# Eukaryotic translation initiation factor 3 subunit A (EIF3A), Cricetulus griseus

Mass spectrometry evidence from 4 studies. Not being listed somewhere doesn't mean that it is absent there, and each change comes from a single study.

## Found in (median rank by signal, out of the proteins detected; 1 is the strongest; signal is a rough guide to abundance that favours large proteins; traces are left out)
• V79 cells; #130 of 2200 (1 study)
• CHO-K1 cells; #180 of 700 (2 studies, 100 to 260)
• CHO cells; #270 of 1100 (1 study)

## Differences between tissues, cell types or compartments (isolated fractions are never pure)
• small extracellular vesicles vs microvesicles, late death phase [Cricetulus griseus CHO-K1 cells]: quantified only in MV late death (n=2)
• small extracellular vesicles vs soluble host cell protein, late death phase [Cricetulus griseus CHO-K1 cells]: quantified only in HCP late death (n=2)